# Equus caballus ESAM – endothelial cell adhesion molecule

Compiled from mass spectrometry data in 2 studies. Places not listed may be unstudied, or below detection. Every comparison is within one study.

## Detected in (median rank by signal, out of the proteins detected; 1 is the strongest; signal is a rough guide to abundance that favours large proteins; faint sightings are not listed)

• superficial digital flexor tendon | #920 of 4600 (1 study)
• common digital extensor tendon | #870 of 3800 (1 study)
• deep digital flexor tendon | #990 of 3900 (1 study)
• left atrium | #2100 of 4500 (1 study)
• left ventricle | #2200 of 4500 (1 study)
• right ventricle | #2400 of 4600 (1 study)
• right atrium | #2500 of 4800 (1 study)